## ARFGAP3, Arf-GAP domain-containing protein, Gallus gallus [A0A1D5PV58]

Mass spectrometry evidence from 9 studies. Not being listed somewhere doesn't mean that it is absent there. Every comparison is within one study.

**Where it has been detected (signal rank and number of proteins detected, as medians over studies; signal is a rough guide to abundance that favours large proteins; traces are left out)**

bursa of Fabricius (Gallus gallus with Reticuloendotheliosis virus): #850 of 5600 (1 study)
embryonic fibroblasts: #960 of 2300 (1 study)
chondrogenic micromass culture: #1900 of 5900 (1 study)
DT40 cells: #1800 of 5100 (2 studies, 1600 to 2000)
liver: #2500 of 5300 (1 study)
midbrain: #3300 of 5800 (1 study)
brain: #4000 of 6300 (1 study)

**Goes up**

day 15 vs day 1 of chondrogenic culture, in chondrogenic micromass cultures from chicken embryonic limb bud chondroprogenitor cells: 1.9-fold (n=3)
day 6 vs day 1 of chondrogenic culture, in chondrogenic micromass cultures from chicken embryonic limb bud chondroprogenitor cells: 1.7-fold (n=3)

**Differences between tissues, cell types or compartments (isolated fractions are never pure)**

migrasomes (collagen) vs cell body, in Gallus gallus embryo cells: 1.7-fold lower (n=3)
migrasomes (trypsin) vs cell body, in Gallus gallus embryo cells: 1.9-fold lower (n=2)